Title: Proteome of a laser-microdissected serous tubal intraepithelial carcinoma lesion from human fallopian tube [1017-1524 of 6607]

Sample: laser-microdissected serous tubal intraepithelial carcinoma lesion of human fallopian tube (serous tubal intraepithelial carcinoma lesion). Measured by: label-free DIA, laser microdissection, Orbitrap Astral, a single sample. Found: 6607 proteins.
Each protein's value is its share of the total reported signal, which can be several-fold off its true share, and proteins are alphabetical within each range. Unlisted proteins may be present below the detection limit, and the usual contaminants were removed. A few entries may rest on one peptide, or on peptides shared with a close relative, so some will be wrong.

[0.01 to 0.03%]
gene	protein
AARS1	Alanine--tRNA ligase, cytoplasmic
AASDHPPT	L-aminoadipate-semialdehyde dehydrogenase-phosphopantetheinyl transferase
ABCD3	ATP-binding cassette sub-family D member 3
ABCE1	ATP-binding cassette sub-family E member 1
ABCF1	ATP-binding cassette sub-family F member 1
ABHD14B	Putative protein-lysine deacylase ABHD14B
ABI1	Abl interactor 1
ACAA1	3-ketoacyl-CoA thiolase, peroxisomal
ACAA2	3-ketoacyl-CoA thiolase, mitochondrial
ACAD8	Isobutyryl-CoA dehydrogenase, mitochondrial
ACAD9	Complex I assembly factor ACAD9, mitochondrial
ACADS	Short-chain specific acyl-CoA dehydrogenase, mitochondrial
ACADSB	Short/branched chain specific acyl-CoA dehydrogenase, mitochondrial
ACOT1	Acyl-coenzyme A thioesterase 1
ACOT13	Acyl-coenzyme A thioesterase 13
ACOT9	Acyl-coenzyme A thioesterase 9, mitochondrial
ACSL4	Long-chain-fatty-acid--CoA ligase 4
ACTL6A	Actin-like protein 6A
ACTN1	Alpha-actinin-1
ACYP1	Acylphosphatase-1
ADAR	Double-stranded RNA-specific adenosine deaminase
ADGB	Androglobin
ADSS2	Adenylosuccinate synthetase isozyme 2
AGK	Acylglycerol kinase, mitochondrial
AGL	Glycogen debranching enzyme
AGPAT5	1-acyl-sn-glycerol-3-phosphate acyltransferase epsilon
AGR2	Anterior gradient protein 2 homolog
AIMP2	Aminoacyl tRNA synthase complex-interacting multifunctional protein 2
AK1	Adenylate kinase isoenzyme 1
AKR1B1	Aldo-keto reductase family 1 member B1
AKR1C3	Aldo-keto reductase family 1 member C3
ALDH18A1	Delta-1-pyrroline-5-carboxylate synthase
ALDOC	Fructose-bisphosphate aldolase C
AP2M1	AP-2 complex subunit mu
APIP	Methylthioribulose-1-phosphate dehydratase
APLF	Aprataxin and PNK-like factor
AQR	RNA helicase aquarius
ARFGAP2	ADP-ribosylation factor GTPase-activating protein 2
ARGLU1	Arginine and glutamate-rich protein 1
ARHGAP1	Rho GTPase-activating protein 1
ARHGEF1	Rho guanine nucleotide exchange factor 1
ARHGEF7	Rho guanine nucleotide exchange factor 7
ARL1	ADP-ribosylation factor-like protein 1
ARL3	ADP-ribosylation factor-like protein 3
ARL8A	ADP-ribosylation factor-like protein 8A
ARL8B	ADP-ribosylation factor-like protein 8B
ARMCX1	Armadillo repeat-containing X-linked protein 1
ARPC1B	Actin-related protein 2/3 complex subunit 1B
ASPH	Aspartyl/asparaginyl beta-hydroxylase
ATP2B4	Plasma membrane calcium-transporting ATPase 4
ATP5ME	ATP synthase F(0) complex subunit e, mitochondrial
ATP6V0D1	V-type proton ATPase subunit d 1
ATP6V1B2	V-type proton ATPase subunit B, brain isoform
AUH	Methylglutaconyl-CoA hydratase, mitochondrial
BAG6	Large proline-rich protein BAG6
BAZ1A	Bromodomain adjacent to zinc finger domain protein 1A
BAZ1B	Tyrosine-protein kinase BAZ1B
BCAM	Basal cell adhesion molecule
BCAP31	B-cell receptor-associated protein 31
BLM	RecQ-like DNA helicase BLM
BLMH	Bleomycin hydrolase
BOP1	Ribosome biogenesis protein BOP1
BPNT1	3'(2'),5'-bisphosphate nucleotidase 1
BRD4	Bromodomain-containing protein 4
BRIX1	Ribosome biogenesis protein BRX1 homolog
BTF3L4	Transcription factor BTF3 homolog 4
BYSL	Bystin
C11orf98	Uncharacterized protein C11orf98
CALD1	Caldesmon
CALM1/CALM2/CALM3	Calmodulin-1
CAMK2D	Calcium/calmodulin-dependent protein kinase type II subunit delta
CARS1	Cysteine--tRNA ligase, cytoplasmic
CAT	Catalase
CC2D1A	Coiled-coil and C2 domain-containing protein 1A
CCAR1	Cell division cycle and apoptosis regulator protein 1
CD44	CD44 antigen
CDC37	Hsp90 co-chaperone Cdc37
CDC42EP4	Cdc42 effector protein 4
CDH2	Cadherin-2
CDK11B	Cyclin-dependent kinase 11B
CDK5RAP3	CDK5 regulatory subunit-associated protein 3
CDK7	Cyclin-dependent kinase 7
CELF1	CUGBP Elav-like family member 1
CEPT1	Choline/ethanolaminephosphotransferase 1
CFAP20	Cilia- and flagella-associated protein 20
CHAMP1	Chromosome alignment-maintaining phosphoprotein 1
CHDH	Choline dehydrogenase, mitochondrial
CHERP	Calcium homeostasis endoplasmic reticulum protein
CHMP2A	Charged multivesicular body protein 2a
CHMP4B	Charged multivesicular body protein 4b
CLASP1	CLIP-associating protein 1
CLINT1	Clathrin interactor 1
CLPP	ATP-dependent Clp protease proteolytic subunit, mitochondrial
CMPK1	UMP-CMP kinase
COASY	Bifunctional coenzyme A synthase
COL6A3	Collagen alpha-3(VI) chain
COPE	Coatomer subunit epsilon
COPG1	Coatomer subunit gamma-1
COPG2	Coatomer subunit gamma-2
COPS4	COP9 signalosome complex subunit 4
COPZ1	Coatomer subunit zeta-1
CORO1B	Coronin-1B
COX7A2L	Cytochrome c oxidase subunit 7A2-like, mitochondrial
COX7C	Cytochrome c oxidase subunit 7C, mitochondrial
CPSF3	Cleavage and polyadenylation specificity factor subunit 3
CPT2	Carnitine O-palmitoyltransferase 2, mitochondrial
CRABP2	Cellular retinoic acid-binding protein 2
CSTF3	Cleavage stimulation factor subunit 3
CTBP1	C-terminal-binding protein 1
CTPS2	CTP synthase 2
CTSC	Dipeptidyl peptidase 1
CTSZ	Cathepsin Z
CYTH2	Cytohesin-2
DARS2	Aspartate--tRNA ligase, mitochondrial
DCTN1	Dynactin subunit 1
DDI2	Protein DDI1 homolog 2
DDRGK1	DDRGK domain-containing protein 1
DDT	D-dopachrome decarboxylase
DDX18	ATP-dependent RNA helicase DDX18
DDX24	ATP-dependent RNA helicase DDX24
DDX27	Probable ATP-dependent RNA helicase DDX27
DDX47	Probable ATP-dependent RNA helicase DDX47
DDX50	ATP-dependent RNA helicase DDX50
DENND4A	C-myc promoter-binding protein
DFFA	DNA fragmentation factor subunit alpha
DLAT	Dihydrolipoyllysine-residue acetyltransferase component of pyruvate dehydrogenase complex, mitochondrial
DLG1	Disks large homolog 1
DNAJC3	DnaJ homolog subfamily C member 3
DNAJC9	DnaJ homolog subfamily C member 9
DOCK7	Dedicator of cytokinesis protein 7
DPM1	Dolichol-phosphate mannosyltransferase subunit 1
DPP4	Dipeptidyl peptidase 4
DYNC1I2	Cytoplasmic dynein 1 intermediate chain 2
DYNC1LI2	Cytoplasmic dynein 1 light intermediate chain 2
DYNLRB1	Dynein light chain roadblock-type 1
EBP	3-beta-hydroxysteroid-Delta(8),Delta(7)-isomerase
ECHDC1	Ethylmalonyl-CoA decarboxylase
ECPAS	Proteasome adapter and scaffold protein ECM29
EEF1E1	Eukaryotic translation elongation factor 1 epsilon-1
EFHD2	EF-hand domain-containing protein D2
EHD4	EH domain-containing protein 4
EI24	Etoposide-induced protein 2.4 homolog
EIF2AK2	Interferon-induced, double-stranded RNA-activated protein kinase
EIF2B5	Translation initiation factor eIF2B subunit epsilon
EIF2S3/EIF2S3B	Eukaryotic translation initiation factor 2 subunit 3
EIF3E	Eukaryotic translation initiation factor 3 subunit E
EIF3L	Eukaryotic translation initiation factor 3 subunit L
EIF5A	Eukaryotic translation initiation factor 5A-1
EMC1	ER membrane protein complex subunit 1
EMG1	Ribosomal RNA small subunit methyltransferase NEP1
ENTPD8	Ectonucleoside triphosphate diphosphohydrolase 8
EPCAM	Epithelial cell adhesion molecule
EPHX2	Bifunctional epoxide hydrolase 2
ERG28	Ergosterol biosynthetic protein 28 homolog
ERGIC1	Endoplasmic reticulum-Golgi intermediate compartment protein 1
ERH	Enhancer of rudimentary homolog
ESYT1	Extended synaptotagmin-1
ESYT2	Extended synaptotagmin-2
ETFA	Electron transfer flavoprotein subunit alpha, mitochondrial
EXOC4	Exocyst complex component 4
EXOSC6	Exosome complex component MTR3
F11R	Junctional adhesion molecule A
FAF2	FAS-associated factor 2
FAM120A	Constitutive coactivator of PPAR-gamma-like protein 1
FARSA	Phenylalanine--tRNA ligase alpha subunit
FBXO48	F-box only protein 48
FIP1L1	Pre-mRNA 3'-end-processing factor FIP1
FKBP4	Peptidyl-prolyl cis-trans isomerase FKBP4
FLII	Protein flightless-1 homolog
FLOT2	Flotillin-2
FYTTD1	UAP56-interacting factor
G3BP1	Ras GTPase-activating protein-binding protein 1
GARS1	Glycine--tRNA ligase
GCLC	Glutamate--cysteine ligase catalytic subunit
GDI1	Rab GDP dissociation inhibitor alpha
GGCT	Gamma-glutamylcyclotransferase
GLRX5	Glutaredoxin-related protein 5, mitochondrial
GMPPB	Mannose-1-phosphate guanylyltransferase catalytic subunit beta
GNA11	Guanine nucleotide-binding protein subunit alpha-11
GOLGB1	Golgin subfamily B member 1
GRHPR	Glyoxylate reductase/hydroxypyruvate reductase
GSDMD	Gasdermin-D
GSS	Glutathione synthetase
GSTM2	Glutathione S-transferase Mu 2
GTF2F2	General transcription factor IIF subunit 2
GUSB	Beta-glucuronidase
GYS1	Glycogen [starch] synthase, muscle
H2AC4/H2AC25/H2AC6	Histone H2A type 1-B/E
H6PD	GDH/6PGL endoplasmic bifunctional protein
HARS1	Histidine--tRNA ligase, cytoplasmic
HEATR1	HEAT repeat-containing protein 1
HEBP2	Heme-binding protein 2
HIBCH	3-hydroxyisobutyryl-CoA hydrolase, mitochondrial
HINT2	Adenosine 5'-monophosphoramidase HINT2
HKDC1	Hexokinase HKDC1
HLA-DRB1	HLA class II histocompatibility antigen, DRB1 beta chain
HMGB2	High mobility group protein B2
HNRNPCL3/HNRNPCL1/HNRNPCL4	Heterogeneous nuclear ribonucleoprotein C-like 3
HNRNPH2	Heterogeneous nuclear ribonucleoprotein H2
HPX	Hemopexin
HSPA14	Heat shock 70 kDa protein 14
HSPG2	Basement membrane-specific heparan sulfate proteoglycan core protein
IDH2	Isocitrate dehydrogenase [NADP], mitochondrial
IFT122	Intraflagellar transport protein 122 homolog
IFT25	Intraflagellar transport protein 25 homolog
IGKV3-20	Immunoglobulin kappa variable 3-20
IGKV3-7/IGKV3D-7/IGKV3-15	Probable non-functional immunoglobulin kappa variable 3-7
IL4I1	L-amino-acid oxidase
ILKAP	Integrin-linked kinase-associated serine/threonine phosphatase 2C
IMP3	U3 small nucleolar ribonucleoprotein protein IMP3
IMPDH2	Inosine-5'-monophosphate dehydrogenase 2
IPO5	Importin-5
IRF9	Interferon regulatory factor 9
IST1	IST1 homolog
ITGB1	Integrin beta-1
ITPR3	Inositol 1,4,5-trisphosphate-gated calcium channel ITPR3
IWS1	Protein IWS1 homolog
KCTD12	BTB/POZ domain-containing protein KCTD12
KIF5B	Kinesin-1 heavy chain
KLHL14	Kelch-like protein 14
LARP1	La-related protein 1
LARP7	La-related protein 7
LAS1L	Ribosomal biogenesis protein LAS1L
LBR	Delta(14)-sterol reductase LBR
LENG9	Leukocyte receptor cluster member 9
LGALS3	Galectin-3
LIG3	DNA ligase 3
LIMS1	LIM and senescent cell antigen-like-containing domain protein 1
LIN7C	Protein lin-7 homolog C
LLGL2	LLGL scribble cell polarity complex component 2
LSM2	U6 snRNA-associated Sm-like protein LSm2
LSM8	U6 snRNA-associated Sm-like protein LSm8
LUC7L2	Putative RNA-binding protein Luc7-like 2
LYPLA2	Acyl-protein thioesterase 2
LYPLAL1	Lysophospholipase-like protein 1
MACF1	Microtubule-actin cross-linking factor 1, isoforms 1/2/3/4/5
MACROD1	ADP-ribose glycohydrolase MACROD1
MAD1L1	Mitotic spindle assembly checkpoint protein MAD1
MAD2L1	Mitotic spindle assembly checkpoint protein MAD2A
MAGT1	Dolichyl-diphosphooligosaccharide--protein glycosyltransferase subunit MAGT1
MAOA	Amine oxidase [flavin-containing] A
MAP1B	Microtubule-associated protein 1B
MATN2	Matrilin-2
MAVS	Mitochondrial antiviral-signaling protein
MCM7	DNA replication licensing factor MCM7
MDC1	Mediator of DNA damage checkpoint protein 1
MDN1	Midasin
MFSD10	Major facilitator superfamily domain-containing protein 10
MLEC	Malectin
MRPL15	Large ribosomal subunit protein uL15m
MRPL19	Large ribosomal subunit protein bL19m
MRPS23	Small ribosomal subunit protein mS23
MT-ND6	NADH-ubiquinone oxidoreductase chain 6
MYBBP1A	Myb-binding protein 1A
MYDGF	Myeloid-derived growth factor
MYEF2	Myelin expression factor 2
MYL1	Myosin light chain 1/3, skeletal muscle isoform
MYO1C	Unconventional myosin-Ic
NANS	N-acetylneuraminate-9-phosphate synthase
NAPA	Alpha-soluble NSF attachment protein
NAT1	Arylamine N-acetyltransferase 1
NBN	Nibrin
NCALD	Neurocalcin-delta
NCBP1	Nuclear cap-binding protein subunit 1
NCKAP1	Nck-associated protein 1
NCSTN	Nicastrin
NDUFA9	NADH dehydrogenase [ubiquinone] 1 alpha subcomplex subunit 9, mitochondrial
NDUFB3	NADH dehydrogenase [ubiquinone] 1 beta subcomplex subunit 3
NDUFB5	NADH dehydrogenase [ubiquinone] 1 beta subcomplex subunit 5, mitochondrial
NDUFS2	NADH dehydrogenase [ubiquinone] iron-sulfur protein 2, mitochondrial
NDUFS5	NADH dehydrogenase [ubiquinone] iron-sulfur protein 5
NECAP2	Adaptin ear-binding coat-associated protein 2
NELFCD	Negative elongation factor C/D
NFKB2	Nuclear factor NF-kappa-B p100 subunit
NHP2	H/ACA ribonucleoprotein complex subunit 2
NIPSNAP3A	Protein NipSnap homolog 3A
NLN	Neurolysin, mitochondrial
NME3	Nucleoside diphosphate kinase 3
NMNAT1	Nicotinamide/nicotinic acid mononucleotide adenylyltransferase 1
NMT1	Glycylpeptide N-tetradecanoyltransferase 1
NR2C2AP	Nuclear receptor 2C2-associated protein
NSF	Vesicle-fusing ATPase
NSFL1C	NSFL1 cofactor p47
NSUN2	RNA cytosine C(5)-methyltransferase NSUN2
NTPCR	Cancer-related nucleoside-triphosphatase
NUB1	NEDD8 ultimate buster 1
NUDC	Nuclear migration protein nudC
NUDT19	Acyl-coenzyme A diphosphatase NUDT19
NUP160	Nuclear pore complex protein Nup160
NUP188	Nucleoporin NUP188
NUP214	Nuclear pore complex protein Nup214
NUP85	Nuclear pore complex protein Nup85
NUP98	Nuclear pore complex protein Nup98-Nup96
NXF1	Nuclear RNA export factor 1
OAS3	2'-5'-oligoadenylate synthase 3
OGA	Protein O-GlcNAcase
OPLAH	5-oxoprolinase
ORM1	Alpha-1-acid glycoprotein 1
PACS1	Phosphofurin acidic cluster sorting protein 1
PAF1	RNA polymerase II-associated factor 1 homolog
PAFAH1B1	Platelet-activating factor acetylhydrolase IB subunit beta
PAK1	Serine/threonine-protein kinase PAK 1
PALS2	Protein PALS2
PAXX	Protein PAXX
PBDC1	Protein PBDC1
PCBD1	Pterin-4-alpha-carbinolamine dehydratase
PCMT1	Protein-L-isoaspartate(D-aspartate) O-methyltransferase
PCYOX1	Prenylcysteine oxidase 1
PCYT1A	Choline-phosphate cytidylyltransferase A
PDCD11	Protein RRP5 homolog
PDCD5	Programmed cell death protein 5
PDPR	Pyruvate dehydrogenase phosphatase regulatory subunit, mitochondrial
PDS5B	Sister chromatid cohesion protein PDS5 homolog B
PFDN1	Prefoldin subunit 1
PFDN6	Prefoldin subunit 6
PFKM	ATP-dependent 6-phosphofructokinase, muscle type
PGAM1	Phosphoglycerate mutase 1
PGAM5	Serine/threonine-protein phosphatase PGAM5, mitochondrial
PGM1	Phosphoglucomutase-1
PGM2	Phosphopentomutase
PGR	Progesterone receptor
PKN2	Serine/threonine-protein kinase N2
PKP1	Plakophilin-1
PLIN3	Perilipin-3
PLP2	Proteolipid protein 2
PLXNB2	Plexin-B2
PML	Protein PML
PNKP	Bifunctional polynucleotide phosphatase/kinase
POLD1	DNA polymerase delta catalytic subunit
POLDIP3	Polymerase delta-interacting protein 3
POLR1D	DNA-directed RNA polymerases I and III subunit RPAC2
POLR2B	DNA-directed RNA polymerase II subunit RPB2
PPID	Peptidyl-prolyl cis-trans isomerase D
PPIH	Peptidyl-prolyl cis-trans isomerase H
PPIL1	Peptidyl-prolyl cis-trans isomerase-like 1
PPIL4	Peptidyl-prolyl cis-trans isomerase-like 4
PPL	Periplakin
PPME1	Protein phosphatase methylesterase 1
PPP1CB	Serine/threonine-protein phosphatase PP1-beta catalytic subunit
PPP1R7	Protein phosphatase 1 regulatory subunit 7
PPP2R2A	Serine/threonine-protein phosphatase 2A 55 kDa regulatory subunit B alpha isoform
PPP3R1	Calcineurin subunit B type 1
PREB	Guanine nucleotide-exchange factor SEC12
PRKAR2A	cAMP-dependent protein kinase type II-alpha regulatory subunit
PRPF3	U4/U6 small nuclear ribonucleoprotein Prp3
PSMA6	Proteasome subunit alpha type-6
PSMB5	Proteasome subunit beta type-5
PSMB8	Proteasome subunit beta type-8
PSMB9	Proteasome subunit beta type-9
PSMC3	26S proteasome regulatory subunit 6A
PSMD4	26S proteasome non-ATPase regulatory subunit 4
PSMD6	26S proteasome non-ATPase regulatory subunit 6
PSMD7	26S proteasome non-ATPase regulatory subunit 7
PSMD9	26S proteasome non-ATPase regulatory subunit 9
PSME3	Proteasome activator complex subunit 3
PSMF1	Proteasome inhibitor PI31 subunit
PSPH	Phosphoserine phosphatase
PTGES2	Prostaglandin E synthase 2
PTGFRN	Prostaglandin F2 receptor negative regulator
PTGR2	Prostaglandin reductase 2
PTPA	Serine/threonine-protein phosphatase 2A activator
PTPN6	Tyrosine-protein phosphatase non-receptor type 6
PTPRA	Receptor-type tyrosine-protein phosphatase alpha
PTPRF	Receptor-type tyrosine-protein phosphatase F
PURA	Transcriptional activator protein Pur-alpha
PWP2	Periodic tryptophan protein 2 homolog
PXDN	Peroxidasin homolog
PYGL	Glycogen phosphorylase, liver form
QDPR	Dihydropteridine reductase
QKI	KH domain-containing RNA-binding protein QKI
RAB13	Ras-related protein Rab-13
RAB14	Ras-related protein Rab-14
RAB18	Ras-related protein Rab-18
RAB21	Ras-related protein Rab-21
RAB5A	Ras-related protein Rab-5A
RABL6	Rab-like protein 6
RAD23B	UV excision repair protein RAD23 homolog B
RAE1	mRNA export factor RAE1
RALB	Ras-related protein Ral-B
RANGAP1	Ran GTPase-activating protein 1
RBM12	RNA-binding protein 12
RBM12B	RNA-binding protein 12B
RBM15	RNA-binding protein 15
RBM17	Splicing factor 45
RBM34	RNA-binding protein 34
RBM42	RNA-binding protein 42
RCL1	RNA 3'-terminal phosphate cyclase-like protein
RELA	Transcription factor p65
RFC4	Replication factor C subunit 4
RFC5	Replication factor C subunit 5
RHOG	Rho-related GTP-binding protein RhoG
RMDN3	Regulator of microtubule dynamics protein 3
RO60	RNA-binding protein RO60
ROCK2	Rho-associated protein kinase 2
RPL10	Large ribosomal subunit protein uL16
RPL28	Large ribosomal subunit protein eL28
RPL36	Large ribosomal subunit protein eL36
RPL37A	Large ribosomal subunit protein eL43
RPRD1A	Regulation of nuclear pre-mRNA domain-containing protein 1A
RPS15	Small ribosomal subunit protein uS19
RPS27L	Ribosomal protein eS27-like
RRP12	RRP12-like protein
RRP9	U3 small nucleolar RNA-interacting protein 2
SACM1L	Phosphatidylinositol-3-phosphatase SAC1
SARS2	Serine--tRNA ligase, mitochondrial
SART3	Spliceosome associated factor 3, U4/U6 recycling protein
SBDS	Ribosome maturation protein SBDS
SCCPDH	Saccharopine dehydrogenase-like oxidoreductase
SCP2	Sterol carrier protein 2
SDSL	Serine dehydratase-like
SEC23IP	SEC23-interacting protein
SEC31A	Protein transport protein Sec31A
SEPTIN10	Septin-10
SERBP1	SERPINE1 mRNA-binding protein 1
SERPINB5	Serpin B5
SERPING1	Plasma protease C1 inhibitor
SERPINH1	Serpin H1
SF3B4	Splicing factor 3B subunit 4
SFXN1	Sideroflexin-1
SFXN3	Sideroflexin-3
SH3GL1	Endophilin-A2
SH3GLB2	Endophilin-B2
SH3PXD2B	SH3 and PX domain-containing protein 2B
SIN3A	Paired amphipathic helix protein Sin3a
SKP1	S-phase kinase-associated protein 1
SLC1A5	Neutral amino acid transporter B(0)
SLC25A12	Electrogenic aspartate/glutamate antiporter SLC25A12, mitochondrial
SLK	STE20-like serine/threonine-protein kinase
SLTM	SAFB-like transcription modulator
SMARCA5	SWI/SNF-related matrix-associated actin-dependent regulator of chromatin subfamily A member 5
SMC1A	Structural maintenance of chromosomes protein 1A
SMC3	Structural maintenance of chromosomes protein 3
SMU1	WD40 repeat-containing protein SMU1
SNX9	Sorting nexin-9
SORD	Sorbitol dehydrogenase
SOX3	Transcription factor SOX-3
SPTBN2	Spectrin beta chain, non-erythrocytic 2
SPTLC1	Serine palmitoyltransferase 1
SQOR	Sulfide:quinone oxidoreductase, mitochondrial
SREK1	Splicing regulatory glutamine/lysine-rich protein 1
SRM	Spermidine synthase
SRSF10	Serine/arginine-rich splicing factor 10
SRSF11	Serine/arginine-rich splicing factor 11
SSH3	Protein phosphatase Slingshot homolog 3
STAG2	Cohesin subunit SA-2
STAT3	Signal transducer and activator of transcription 3
STT3B	Dolichyl-diphosphooligosaccharide--protein glycosyltransferase subunit STT3B
SURF6	Surfeit locus protein 6
SYNPO	Synaptopodin
TAP2	Antigen peptide transporter 2
TBCB	Tubulin-folding cofactor B
TCOF1	Treacle protein
TES	Testin
TFRC	Transferrin receptor protein 1
THUMPD1	THUMP domain-containing protein 1
THYN1	Thymocyte nuclear protein 1
TIA1	Cytotoxic granule associated RNA binding protein TIA1
TIMM50	Mitochondrial import inner membrane translocase subunit TIM50
TIMM8A	Mitochondrial import inner membrane translocase subunit Tim8 A
TIMM9	Mitochondrial import inner membrane translocase subunit Tim9
TMED10	Transmembrane emp24 domain-containing protein 10
TMOD1	Tropomodulin-1
TNKS1BP1	182 kDa tankyrase-1-binding protein
TOMM22	Mitochondrial import receptor subunit TOM22 homolog
TOMM40	Mitochondrial import receptor subunit TOM40 homolog
TOMM70	Mitochondrial import receptor subunit TOM70
TOP1	DNA topoisomerase 1
TP53BP1	TP53-binding protein 1
TP53I3	Quinone oxidoreductase PIG3
TPD52L1	Tumor protein D53
TRIM25	E3 ubiquitin/ISG15 ligase TRIM25
TRMT5	tRNA (guanine(37)-N(1))-methyltransferase
TSG101	Tumor susceptibility gene 101 protein
TSN	Translin
TTLL12	Tubulin--tyrosine ligase-like protein 12
TTR	Transthyretin
TXNDC12	Thioredoxin domain-containing protein 12
TXNL1	Thioredoxin-like protein 1
TXNRD1	Thioredoxin reductase 1, cytoplasmic
U2SURP	U2 snRNP-associated SURP motif-containing protein
UBQLN1	Ubiquilin-1
UBXN1	UBX domain-containing protein 1
UBXN7	UBX domain-containing protein 7
UFL1	E3 UFM1-protein ligase 1
UQCRB	Cytochrome b-c1 complex subunit 7
UQCRQ	Cytochrome b-c1 complex subunit 8
USO1	General vesicular transport factor p115
USP24	Ubiquitin carboxyl-terminal hydrolase 24
USP7	Ubiquitin carboxyl-terminal hydrolase 7
VAPA	Vesicle-associated membrane protein-associated protein A
VARS1	Valine--tRNA ligase
VPS26B	Vacuolar protein sorting-associated protein 26B
VPS29	Vacuolar protein sorting-associated protein 29
VTN	Vitronectin
WASL	Actin nucleation-promoting factor WASL
WBP2	WW domain-binding protein 2
WDR33	pre-mRNA 3' end processing protein WDR33
WDR36	WD repeat-containing protein 36
WDR43	WD repeat-containing protein 43
WDR77	Methylosome protein WDR77
XPOT	Exportin-T
YBX3	Y-box-binding protein 3
YLPM1	YLP motif-containing protein 1
YWHAH	14-3-3 protein eta
ZNF207	BUB3-interacting and GLEBS motif-containing protein ZNF207
ZNF326	DBIRD complex subunit ZNF326
ZNF512	Zinc finger protein 512
ZNF638	Zinc finger protein 638